## Canis lupus CFL1 Cofilin 1

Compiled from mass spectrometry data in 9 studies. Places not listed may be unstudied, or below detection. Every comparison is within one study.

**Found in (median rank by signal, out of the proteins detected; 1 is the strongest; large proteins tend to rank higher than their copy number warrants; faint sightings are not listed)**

* endothelial colony-forming cells	rank 48 of 7200 (1 study)
* SI-6 cells (Canis lupus familiaris with Influenza A virus)	rank 52 of 1300 (1 study)
* MDCK cells (Canis lupus familiaris with Influenza A virus)	rank 57 of 1300 (1 study)
* cerebrospinal fluid	rank 130 of 1000 (1 study)
* mammary gland stroma	rank 66 of 160 (1 study)
* mammary tumor	rank 710 of 2000 (1 study)

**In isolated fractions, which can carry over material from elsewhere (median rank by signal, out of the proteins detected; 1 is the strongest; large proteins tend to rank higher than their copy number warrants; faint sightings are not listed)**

* jejunum, mucus	rank 11 of 3500 (1 study)
* duodenum, mucus	rank 15 of 3300 (1 study)
* ileum, mucus	rank 17 of 3100 (1 study)
* proximal colon, mucus	rank 23 of 3200 (1 study)
* distal colon, mucus	rank 28 of 3600 (1 study)
* cecum, mucus	rank 46 of 2700 (1 study)
* MDCK cells, extracellular vesicles	rank 48 of 570 (1 study)
* adipose-derived mesenchymal stem cells, culture medium	rank 78 of 580 (2 studies, 66 to 90)
* cerebrospinal fluid, extracellular vesicles	rank 170 of 1300 (1 study)
* cerebrospinal fluid, depleted of abundant proteins	rank 320 of 1100 (1 study)

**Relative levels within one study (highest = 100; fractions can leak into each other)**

* fractions of cerebrospinal fluid: extracellular vesicles 100, whole 22, SEC fraction 4 15, depleted of abundant proteins 15, down to SEC fraction 5 4

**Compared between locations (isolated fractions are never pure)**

* pooled cerebrospinal fluid from dogs | SEC fraction 3 vs SEC fraction 4 | 3.7-fold higher (n=3)
* pooled cerebrospinal fluid from dogs | SEC fraction 3 vs SEC fraction 5 | 17-fold higher (n=3)